**acl-7 (ACyLtransferase-like) in Caenorhabditis elegans [G5EFP8]**

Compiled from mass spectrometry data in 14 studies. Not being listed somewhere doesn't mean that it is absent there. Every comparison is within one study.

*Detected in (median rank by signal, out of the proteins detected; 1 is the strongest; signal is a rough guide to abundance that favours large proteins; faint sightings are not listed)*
- intestine	#640 of 2100 (1 study)
- whole animal	#2100 of 5500 (2 studies, 1700 to 2400)
- young adult	#2500 of 5200 (2 studies, 1900 to 3000)
- whole body	#3000 of 5100 (4 studies, 2800 to 3100)
- whole organism	#3000 of 4800 (2 studies, 3000 to 3100)

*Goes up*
- tif-1A RNAi vs control RNAi at adult day 12 — whole adult Caenorhabditis elegans worms fed E. coli HT115 — 2.1-fold (n=5)

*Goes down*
- UV-B (60 mJ/cm2, 6 h) vs mock treatment — whole L1 larvae of Caenorhabditis elegans (wild type N2) — 2.3-fold (n=5)
- UV-B (60 mJ/cm2, 6 h) vs mock treatment — whole L1 larvae of Caenorhabditis elegans lin-52(n771) mutants — 2-fold (n=5)
- day 6 vs day 0, wild type — insoluble protein aggregates from Caenorhabditis elegans — 3-fold (n=3)
- day 5 vs day 1 of adulthood, wild type — whole adult C. elegans worms — 2.6-fold (n=4)
- adult day 12 vs adult day 2, both control RNAi — whole adult Caenorhabditis elegans worms fed E. coli HT115 — 2.6-fold (n=5)
- 200 µg/mL silica nanoparticles vs water mock control — whole 4-day-old adult Caenorhabditis elegans EG1285 unc-47p::GFP GABAergic reporter worms — 2.6-fold (n=6)

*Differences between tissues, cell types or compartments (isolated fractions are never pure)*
- gonad vs intestine, single-worm tissue — Caenorhabditis elegans — quantified only in intestine, 1 worm (n=6)
- gonad vs intestine, tissue pooled from five worms — Caenorhabditis elegans — quantified only in intestine, 5 worms (n=4)
- gonad vs intestine — Caenorhabditis elegans — quantified only in intestine (n=3)